== Rattus norvegicus Dhrs7 Dehydrogenase/reductase 7 ==

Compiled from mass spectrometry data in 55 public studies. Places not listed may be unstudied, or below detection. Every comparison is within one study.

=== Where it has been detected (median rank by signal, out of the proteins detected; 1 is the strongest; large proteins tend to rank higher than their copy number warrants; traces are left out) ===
- INS-1E cells [rank 280 of 10000 (1 study)]
- cultured neuronal cells [rank 640 of 6300 (1 study)]
- R28 cells [rank 610 of 4200 (1 study)]
- thymus [rank 990 of 3800 (1 study)]
- testis [rank 1100 of 4400 (2 studies, 940 to 1300)]
- lung [rank 1500 of 7600 (2 studies, 1100 to 1800)]
- PC12 cells [rank 1000 of 3600 (1 study)]
- neocortex [rank 1000 of 3300 (1 study)]
- blood [rank 660 of 1400 (1 study)]
- spinal cord [rank 1600 of 6700 (2 studies, 380 to 2800)]
- cerebellum molecular layer [rank 1500 of 5100 (1 study)]
- cerebellar white matter [rank 1600 of 4900 (1 study)]
- neurointermediate lobe of pituitary [rank 2000 of 7400 (2 studies)]
- bone marrow mesenchymal stromal cells [rank 2000 of 7300 (1 study)]
- cardiomyocyte-neuron co-culture [rank 1200 of 2500 (1 study)]
- biotube graft [rank 1000 of 1600 (1 study)]
- atrial cardiomyocytes [rank 1700 of 4400 (1 study)]
- left atrium [rank 2000 of 5600 (1 study)]
- cochlea [rank 1200 of 2000 (1 study)]
- right atrium [rank 2100 of 5700 (1 study)]
- hippocampus [rank 2100 of 5600 (5 studies, 1600 to 2400)]
- Sertoli cells [rank 2000 of 4400 (1 study)]
- trigeminal ganglion [rank 2100 of 4800 (1 study)]
- glomerulus [rank 2400 of 6200 (1 study)]
- cortical neurons [rank 2100 of 4700 (1 study)]
- liver [rank 2000 of 3900 (4 studies, 1800 to 2100)]
- heart left ventricle [rank 1800 of 3300 (4 studies, 1400 to 2100)]
- skeletal muscle [rank 1900 of 3400 (1 study)]
- right ventricle [rank 2400 of 5300 (1 study)]
- frontal cortex [rank 2500 of 5800 (2 studies, 2500 to 2600)]
- brain [rank 2000 of 3600 (4 studies, 1600 to 2300)]
- nucleus accumbens [rank 2600 of 5900 (2 studies, 1600 to 3600)]
- left ventricle [rank 2600 of 5400 (1 study)]
- heart [rank 2400 of 4600 (3 studies, 2300 to 2700)]
- spermatocytes [rank 2400 of 4300 (1 study)]
- cardiac fibroblasts [rank 1900 of 2800 (1 study)]
- cardiomyocytes [rank 2000 of 3000 (1 study)]
- cerebral cortex [rank 2400 of 3900 (1 study)]
- NR8383 cells [rank 3200 of 6000 (1 study)]
- kidney tubules [rank 3300 of 5900 (1 study)]
- medial amygdala [rank 3100 of 4500 (1 study)]

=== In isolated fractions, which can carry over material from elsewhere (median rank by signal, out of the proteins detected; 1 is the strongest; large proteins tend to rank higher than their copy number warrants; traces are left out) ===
- INS-1E cells, membranes [rank 84 of 9300 (1 study)]
- liver, microsomes [rank 310 of 5400 (1 study)]
- INS-1E cells, nucleus [rank 900 of 9300 (1 study)]
- brain, synaptic vesicles [rank 560 of 3200 (1 study)]
- L6 myoblasts, membranes [rank 1100 of 6200 (1 study)]

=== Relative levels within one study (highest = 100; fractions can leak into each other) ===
- testis 100, lung 59, skeletal muscle 46, kidney 11
- fractions of INS-1E cells: membranes 100, whole 35, nucleus 15, cytoplasm 4

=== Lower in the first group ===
- membrane-enriched fraction of rat L6 myoblast cell line differentiated into myotubes; 7-day myotubes vs undifferentiated myoblasts: 1.4× (n=3)
- liver microsomal fraction of adult male Wistar rats; amphetamine (4 mg/kg daily, 10 days) vs saline control: 2.2× (n=3)
- liver microsomal fraction of adult male Wistar rats; morphine (10 mg/kg daily, 10 days) vs saline control: 2.6× (n=3)

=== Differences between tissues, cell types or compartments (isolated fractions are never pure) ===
- Rattus norvegicus brain; synaptic vesicle fraction vs synaptosome fraction: 3.6× higher (n=3)
- Rattus norvegicus INS-1E cells; cytoplasm vs total lysate: 13× lower (n=3)
- Rattus norvegicus INS-1E cells; membrane fraction vs total lysate: 2.3× higher (n=3)
- Rattus norvegicus INS-1E cells; nucleus vs total lysate: 2.4× lower (n=3)
- Rattus norvegicus; lung vs kidney: 4.4× higher (n=4)
- Rattus norvegicus; leg muscle vs kidney: 4.3× higher (n=4)
- Rattus norvegicus; testis vs kidney: 8.3× higher (n=4)
- Rattus norvegicus; testis vs liver: 2.8× higher (n=3)